**Guanidoacetic acid**

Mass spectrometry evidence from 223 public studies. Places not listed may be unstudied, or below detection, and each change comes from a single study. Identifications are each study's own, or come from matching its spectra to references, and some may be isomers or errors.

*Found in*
  blood plasma (Homo sapiens) [27 studies]
  liver (Mus musculus) [14 studies]
  blood serum (Mus musculus) [14 studies]
  blood serum (Homo sapiens) [13 studies]
  blood plasma (Mus musculus) [11 studies]
  feces (Homo sapiens) [8 studies]
  kidney (Mus musculus) [8 studies]
  urine (Homo sapiens) [7 studies]
  feces (Mus musculus) [6 studies]
  heart (Mus musculus) [6 studies]
  K562 cells (Homo sapiens) [5 studies]
  lung (Mus musculus) [5 studies]
  cecal contents (Mus musculus) [4 studies]
  cerebrospinal fluid (Mus musculus) [4 studies]
  gastrocnemius muscle (Mus musculus) [4 studies]
  feces (microbial community with Homo sapiens) [4 studies]
  liver (Homo sapiens) [3 studies]
  left ventricle (Homo sapiens) [3 studies]
  bone marrow-derived macrophages (Mus musculus) [3 studies]
  spleen (Mus musculus) [3 studies]
  cecum (Mus musculus) [3 studies]
  liver (Rattus norvegicus) [3 studies]
  skeletal muscle (Bos taurus) [2 studies]
  red blood cells (Homo sapiens) [2 studies]
  blood (Homo sapiens) [2 studies]
  urine (Mus musculus) [2 studies]
  CD4+ T cells (Mus musculus) [2 studies]
  cerebral cortex (Mus musculus) [2 studies]
  retina (Mus musculus) [2 studies]
  hippocampus (Mus musculus) [2 studies]
  colon contents (Mus musculus) [2 studies]
  frontal cortex (Mus musculus) [2 studies]
  infected red blood cells (Plasmodium falciparum with Homo sapiens) [2 studies]
  hippocampus (Rattus norvegicus) [2 studies]
  right ventricle (Rattus norvegicus) [2 studies]
  blood plasma (Rattus norvegicus) [2 studies]
  blood plasma (Bos taurus) [1 study]
  uterine fluid (Bos taurus) [1 study]
  blood plasma (Capra hircus) [1 study]
  milk (Capra hircus) [1 study]
  larva (Danio rerio) [1 study]
  latex (Hevea brasiliensis) [1 study]
  prostate (Homo sapiens) [1 study]
  blood serum (Homo sapiens with Plasmodium falciparum) [1 study]
  platelets (Homo sapiens) [1 study]
  8988T cells (Homo sapiens) [1 study]
  xenograft tumor (Homo sapiens with Mus musculus) [1 study]
  HOG cells (Homo sapiens) [1 study]
  neutrophils (Homo sapiens) [1 study]
  ovarian cancer cells (Homo sapiens) [1 study]
  right ventricle (Homo sapiens) [1 study]
  multiple myeloma cells (Homo sapiens) [1 study]
  tumor-associated myeloid cells (Homo sapiens) [1 study]
  CD8 CAR-T cells (Homo sapiens) [1 study]
  primary tumor (Homo sapiens) [1 study]
  metastatic tumor (Homo sapiens) [1 study]
  pulmonary artery smooth muscle cells (Homo sapiens) [1 study]
  MDA-MB-453 cells (Homo sapiens) [1 study]
  lymphoblastoid cells (Homo sapiens) [1 study]
  A549 cells (Homo sapiens) [1 study]
  T cells (Homo sapiens) [1 study]
  MIA PaCa-2 cells (Homo sapiens) [1 study]
  cerebrospinal fluid (Homo sapiens) [1 study]
  vitreous humor (Homo sapiens) [1 study]
  IMR-90 cells (Homo sapiens) [1 study]
  A-498 cells (Homo sapiens) [1 study]
  UMRC-2 cells (Homo sapiens) [1 study]
  UMRC-6 cells (Homo sapiens) [1 study]
  clear cell renal cell carcinoma (Homo sapiens) [1 study]
  kidney (Homo sapiens) [1 study]
  cerebellum (Homo sapiens) [1 study]
  lymphoblastoid cell lines (Homo sapiens) [1 study]
  neural progenitor cells (Homo sapiens) [1 study]
  iPSC-derived neural progenitor cells (Homo sapiens) [1 study]
  iPSC-derived forebrain neurons (Homo sapiens) [1 study]
  iPSC-derived forebrain excitatory neurons (Homo sapiens) [1 study]
  143B cells (Homo sapiens with Saccharomyces cerevisiae) [1 study]
  NALM-6 cells (Homo sapiens) [1 study]
  SEM cells from CNS (Homo sapiens) [1 study]
  SEM cells (Homo sapiens) [1 study]
  glioma stem cells (Homo sapiens) [1 study]
  liver (Macaca fascicularis) [1 study]
  hepatic portal vein serum (Macaca fascicularis) [1 study]
  blood plasma (Macaca mulatta) [1 study]
  gut (Mus musculus) [1 study]
  bone marrow (Mus musculus) [1 study]
  feces (Mus musculus with Bacteroides acidifaciens) [1 study]
  feces (Mus musculus with Clostridia) [1 study]
  feces (Mus musculus with Escherichia coli) [1 study]
  cecal contents (Mus musculus with Clostridioides difficile) [1 study]
  CD8+ T cells (Mus musculus) [1 study]
  tumor interstitial fluid (Mus musculus) [1 study]
  C2C12 myoblasts (Mus musculus) [1 study]
  cecal contents (Mus musculus with Clostridium sporogenes) [1 study]
  feces (Mus musculus with Clostridium sporogenes) [1 study]
  urine (Mus musculus with Clostridium sporogenes) [1 study]
  blood plasma (Mus musculus with Plasmodium chabaudi) [1 study]
  brown adipose tissue (Mus musculus) [1 study]
  red blood cells (Mus musculus) [1 study]
  duodenum (Mus musculus) [1 study]
  brain (Mus musculus) [1 study]
  colon (Mus musculus) [1 study]
  skeletal muscle (tibialis anterior) (Mus musculus) [1 study]
  skeletal muscle (upper arm) (Mus musculus) [1 study]
  cecum (Mus musculus with Escherichia coli) [1 study]
  hematopoietic stem and progenitor cells (Mus musculus) [1 study]
  tumor-infiltrating neutrophils (Mus musculus) [1 study]
  cecum (Mus musculus with microbial community) [1 study]
  intestinal epithelial cells (Mus musculus) [1 study]
  kidney epithelial cells (Mus musculus) [1 study]
  mesenchymal stem cells (Mus musculus) [1 study]
  spleen B cells (Mus musculus) [1 study]
  macrophages (Mus musculus) [1 study]
  tumor-associated myeloid cells (Mus musculus) [1 study]
  spleen and lymph node CD8+ T cells (Mus musculus) [1 study]
  choroid plexus (Mus musculus) [1 study]
  peripheral blood mononuclear cells (Mus musculus) [1 study]
  spleen macrophages (Mus musculus) [1 study]
  liver macrophages (Mus musculus) [1 study]
  dorsal root ganglion (Mus musculus) [1 study]
  cultured kidney cells (Mus musculus) [1 study]
  HY19636 cells (Mus musculus) [1 study]
  erythroid progenitor cells (Mus musculus) [1 study]
  small intestine (Mus musculus) [1 study]
  embryonic liver (Mus musculus) [1 study]
  embryonic cerebrospinal fluid (Mus musculus) [1 study]
  colon mucosa (Mus musculus) [1 study]
  CAR-T cells (Mus musculus) [1 study]
  CD8 CAR-T cells (Mus musculus) [1 study]
  microglia (Mus musculus) [1 study]
  stomach contents (Mus musculus) [1 study]
  proximal small intestine contents (Mus musculus) [1 study]
  mid small intestine contents (Mus musculus) [1 study]
  distal small intestine contents (Mus musculus) [1 study]
  amygdala (Mus musculus) [1 study]
  feces (Mus musculus with Limosilactobacillus reuteri) [1 study]
  bone marrow-derived macrophages (Mus musculus with Escherichia coli) [1 study]
  Pfa1 cells (Mus musculus) [1 study]
  extensor digitorum longus muscle (Mus musculus) [1 study]
  soleus muscle (Mus musculus) [1 study]
  lung tumor-derived cell lines (Mus musculus) [1 study]
  3T3-L1 cells (Mus musculus) [1 study]
  astrocytes (Mus musculus) [1 study]
  small cell lung cancer cells (Mus musculus) [1 study]
  T cells (Mus musculus) [1 study]
  skeletal muscle (Oryctolagus cuniculus) [1 study]
  cultured cells (Plasmodium falciparum) [1 study]
  cortex (Rattus norvegicus) [1 study]
  hypothalamus (Rattus norvegicus) [1 study]
  gastrocnemius muscle (Rattus norvegicus) [1 study]
  skeletal muscle (vastus lateralis) (Rattus norvegicus) [1 study]
  heart (Rattus norvegicus) [1 study]
  kidney (Rattus norvegicus) [1 study]
  adrenal gland (Rattus norvegicus) [1 study]
  colon (Rattus norvegicus) [1 study]
  spleen (Rattus norvegicus) [1 study]
  ovary (Rattus norvegicus) [1 study]
  lung (Rattus norvegicus) [1 study]
  small intestine (Rattus norvegicus) [1 study]
  brown adipose tissue (Rattus norvegicus) [1 study]
  white adipose tissue (Rattus norvegicus) [1 study]
  vena cava (Rattus norvegicus) [1 study]
  cerebrospinal fluid (Rattus norvegicus) [1 study]
  blood serum (Rattus norvegicus) [1 study]
  cultured cells (Saccharomyces cerevisiae) [1 study]
  cultured cells (Trypanosoma brucei brucei) [1 study]
  tadpole (Xenopus tropicalis) [1 study]
  whole tadpole (Xenopus tropicalis) [1 study]
  gut (microbial community with Mus musculus) [1 study]
  small intestine contents (microbial community with Mus musculus) [1 study]

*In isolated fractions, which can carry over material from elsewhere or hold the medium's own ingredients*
  cultured cells, culture medium (Acutalibacter muris) [1 study]
  cultured cells, culture medium (Akkermansia muciniphila) [1 study]
  cultured cells, culture medium (Bacteroides caecimuris) [1 study]
  cultured cells, culture medium (Bifidobacterium animalis) [1 study]
  cultured cells, culture medium (Blautia coccoides) [1 study]
  cultured cells, culture medium (Clostridium innocuum) [1 study]
  cultured cells, culture medium (Enterocloster clostridioformis) [1 study]
  cultured cells, culture medium (Enterococcus faecalis) [1 study]
  cultured cells, culture medium (Flavonifractor plautii) [1 study]
  cardiac fibroblasts, culture medium (Homo sapiens) [1 study]
  CAR-T cells, culture medium (Homo sapiens) [1 study]
  lymphoblastoid cell lines, culture medium (Homo sapiens) [1 study]
  neural progenitor cells, culture medium (Homo sapiens) [1 study]
  cultured cells, culture medium (Limosilactobacillus reuteri) [1 study]
  cultured cells, culture medium (Muribaculum intestinale) [1 study]
  kidney interstitial fluid, interstitial fluid (Mus musculus) [1 study]
  mesenchymal stem cells, cytosol (Mus musculus) [1 study]
  mesenchymal stem cells, mitochondria (Mus musculus) [1 study]
  cultured cells, culture medium (Turicimonas muris) [1 study]

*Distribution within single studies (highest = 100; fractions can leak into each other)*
  Mus musculus: kidney 100, liver 4, lung 4, heart 3
  Mus musculus: kidney interstitial fluid interstitial fluid 100, heart interstitial fluid interstitial fluid 3, lung interstitial fluid interstitial fluid 3, liver interstitial fluid interstitial fluid 2

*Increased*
  plasma of adult mice; Dp16 vs wild type: 1.7× (n=10)
  bone marrow-derived macrophages from C57BL/6J mice; IL-4 (20 ng/ml, 16 h) vs untreated, in wild-type: quantified only in WT IL-4 (n=4)
  bone marrow-derived macrophages from tamoxifen-induced Cre RagA knockout mice; heat-killed E. coli (18 h) vs untreated, in RagA knockout: 1.8× (n=6)
  bone marrow-derived macrophages differentiated in culture from mice; heat-killed vs live E. coli (6 h), wild type: 1.9× (n=7)
  CD4+ T cells isolated from spleens of Fbxo7 LacZ mice and activated in culture with anti-CD3 and anti-CD28; Fbxo7 LacZ/LacZ mutant vs wild type, both activated for 48 h: 1.6× (n=6)
  in vitro differentiated CD4+ T cells from wild-type C57BL/6 mice; Th17 conditions vs no added cytokines, wild type: 3.7× (n=3)
  cecal content of cefoperazone-treated adult C57BL/6 mice; 30 h after C. difficile challenge vs before challenge: 1.7× (n=7)
  cecal contents of C57BL/6 mice; DSS colitis (1.5% DSS for 5 days) vs control: 2.7× (n=5)
  luminal contents of the cecum of C57BL/6 mice; amoxicillin vs vehicle: 2.5× (n=6)
  cecal contents of BALB/c mice colonized with a 14-member synthetic human gut microbiota vs cecal contents of germ-free BALB/c mice; 14SM colonization vs germ-free, both on fiber-free diet: 1.5× (n=4)
  cerebral cortex of 6-9 week old mice; neuron-specific Depdc5 knockout vs wild type, both fed: 1.6× (n=10)
  cerebrospinal fluid of adult NOD-SCID mice; CNS leukemia vs healthy control: 2.4× (n=4)
  SAM1 SAM2 double-knockout Saccharomyces cerevisiae cells (CEN.PK); 6 h after SAM withdrawal vs 0 h: 2.2× (n=3)
  HY19636 mouse pancreatic ductal adenocarcinoma cells; DON vs untreated: 3× (n=3)
  HY19636 mouse pancreatic ductal adenocarcinoma cells; DRP-104 vs untreated: 2.4× (n=3)
  iPSC-derived forebrain excitatory neurons differentiated in culture for 4 weeks; Fragile X syndrome vs CRISPR-corrected isogenic control: 9.7× (n=5)
  kidneys of newborn (P0) mice; prenatal rapamycin vs vehicle in Tsc1 knockout: 1.5× (n=5)
  whole 7-day-old zebrafish larvae; ndufs2-/- vs wild type: 4.2× (n=3)
  liver of female rats; involution day 8 vs lactation day 10: 1.5× (n=5)
  liver of female rats; involution day 10 vs lactation day 10: 1.7× (n=4)
  liver of mice; chronic 5% CCl4 vs olive oil control: 1.5× (n=6)
  liver of mice; acute 5% CCl4 vs olive oil control: 1.6× (n=6)
  liver of adult male and female C57BL/6J mice; high-fat diet with 1.5% BHA vs high-fat diet alone: 1.6× (n=14)
  liver of aged mice vs liver of aged C57BL/6 mice; beta-thalassemia model vs wild type: 2.8× (n=9)
  liver of aged mice vs liver of aged C57BL/6 mice; Berkeley sickle cell model vs wild type: 7× (n=8)
  human NALM6 leukemia cells; BCS vs vehicle: 2.3× (n=3)
  culture medium of Pfa1 mouse embryonic fibroblast cells; tamoxifen-induced GPX4 knockout (72 h) vs untreated: 3.1× (n=5)
  retinas of postnatal day 10 C57BL/6J mice; streptozotocin-induced hyperglycemia vs vehicle control: 2.3× (n=6)
  cooked pectoralis profundus muscle of Black Angus cattle; pasture-finished vs grain-finished: 1.6× (n=18)
  longissimus dorsi muscle (ribeye) of Black Angus cattle; grass-fed (pasture-finished) vs grain-fed: 1.7× (n=8)
  small cell lung cancer cells derived from Rb1/Trp53 floxed (RP) mouse tumours; ASCL1-high neuroendocrine floaters vs ASCL1-low non-neuroendocrine stickers: 37× (n=10)
  spleen of mice; cecal ligation and puncture vs sham, both given 12C-serine: 1.8× (n=4)

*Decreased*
  mouse 3T3-L1 cells; day 7 of differentiation vs day 0, control siRNA: 2.2× (n=3)
  human A549 lung cancer cells with doxycycline-inducible NRF2 shRNA and shRNA-resistant full-length NRF2; doxycycline (endogenous NRF2 knockdown, full-length NRF2 rescue) vs no doxycycline: 3× (n=4)
  biofilms of Escherichia coli grown for 72 h in CFA medium; 0.25% MgSO4 vs 0.01% MgSO4: 1.6× (n=5)
  blood plasma of obese adults vs blood plasma of lean adults without neuropathy; obese with neuropathy vs lean controls: 4.7× (n=43)
  blood plasma of healthy adults with overweight or obesity; low-dose glucagon infusion 71 h vs before infusion: 1.5× (n=11)
  blood plasma of healthy adults with overweight or obesity; high-dose glucagon infusion 71 h vs before infusion: 2× (n=10)
  blood plasma of healthy adults with overweight or obesity; high-dose glucagon vs placebo, both at 71 h of infusion: 2× (n=10)
  plasma of adult rhesus macaques; SIV infection (14 days) vs uninfected, both on caloric restriction: 2.2× (n=6)
  serum of children; Plasmodium falciparum malaria vs before infection: 1.6× (n=99)
  serum of male C57BL/6 STAM-model mice at 7 weeks of age; STZ plus high-fat diet (STAM) vs control at 7 weeks of age: 2.5× (n=5)
  bone marrow-derived macrophages from primary mice; pristane-treated vs control mice: 1.7× (n=5)
  bone marrow-derived macrophages differentiated in culture from mice; heat-killed E. coli (18 h) vs untreated, wild type: 1.5× (n=3)
  bone marrow-derived macrophages from mice; killed Citrobacter rodentium (4 h) vs untreated: 4.3× (n=4)
  bone marrow-derived macrophages from mice; killed Listeria innocua (4 h) vs untreated: 2.2× (n=4)
  bone marrow-derived macrophages from mice; killed Pseudomonas aeruginosa (4 h) vs untreated: 2.9× (n=4)
  C2C12 myoblasts expressing FOXO1-estrogen receptor fusion protein; tamoxifen (24 h, FOXO1-ER activation) vs vehicle: 1.8× (n=3)
  culture medium conditioned by mouse non-small-cell lung cancer tumor-derived cell lines; PolG D256A mutant vs wild-type PolG tumor-derived cell lines: 7.2× (n=4)
  feces of germ-free C57BL/6 mice; Bacteroides acidifaciens colonization vs germ-free: 9.5× (n=4)
  feces of germ-free C57BL/6 mice; Clostridia consortium colonization vs germ-free: 15× (n=4)
  feces of germ-free C57BL/6 mice; Escherichia coli colonization vs germ-free: 21× (n=3)
  stool of people with primary Clostridioides difficile infection; week 4 vs week 1 after diagnosis: 9.6× (n=36)
  gastrocnemius muscle of young (8-week-old) male mice; KPC tumor-bearing vs saline control, young mice: 1.9× (n=5)
  hearts of aged (24-month-old) male C57BL/6J mice; LPS (1 mg/kg, 18 h) vs sham control: 1.6× (n=5)
  human HOG oligodendroglioma cells expressing IDH1 R132H vs human HOG oligodendroglioma cells expressing empty vector; IDH1 R132H vs empty vector, both with DMSO: 1.9× (n=8)
  intestinal epithelial cells from the proximal small intestine of adult Dars2 fl/fl mice; Dars2 knockout vs control, both Dars2 fl/fl mice given tamoxifen: 1.9× (n=8)
  kidney of adult mice; cecal ligation and puncture sepsis (24 h) vs sham, both given 12C-serine: 1.8× (n=4)
  left ventricular myocardium of adult humans; ischaemic cardiomyopathy without diabetes vs healthy donors: 1.5× (n=16)
  liver of adult mice; iron dextran infusion vs saline infusion, without irradiation: 1.8× (n=4)
  human NALM6 leukemia cells; BCS plus copper chloride vs BCS alone: 2.4× (n=3)
  culture medium of Pfa1 mouse embryonic fibroblast cells; tamoxifen plus ferrostatin-1 vs tamoxifen alone (72 h): 4.4× (n=5)
  splenic B cells isolated from mice; SCAP knockout vs wild type, anti-CD40 24 h: 2.1× (n=4)
  whole stage 41-43 Xenopus tropicalis tadpoles; 2-deoxyglucose injection vs tracer-only injection: 1.5× (n=4)
  Gr1-positive tumor-associated myeloid cells isolated by magnetic beads from brain tumors of glioma-bearing mice; radiation plus nanoparticle therapy vs radiation alone: 11× (n=3)
  urine of adults with cholelithiasis vs urine of adults; cholelithiasis with Liver-Gallbladder Damp-Heat syndrome vs healthy: 2.8× (n=28)
  uterine fluid of Holstein dairy cows; cows with metritis vs matched cows without metritis, on the day of metritis diagnosis: 2.2× (n=52)
  whole stage 41 Xenopus tropicalis tadpoles; human IMPDH2 S160del overexpression vs uninjected: 1.9× (n=5)

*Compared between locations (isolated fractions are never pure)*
  Mus musculus; kidney vs liver: 22× higher (n=3)
  Mus musculus; kidney vs liver: 18× higher (n=3)
  Mus musculus; kidney vs heart: 25× higher (n=8)
  Mus musculus interstitial fluid; kidney vs heart interstitial fluid: 23× higher (n=8)
  Mus musculus interstitial fluid; liver vs heart interstitial fluid: 2.5× lower (n=8)
  Homo sapiens; CNS vs spleen, on copper replete diet: 2.9× lower (n=6)
  Mus musculus; tumor interstitial fluid vs plasma: 6.2× higher (n=14)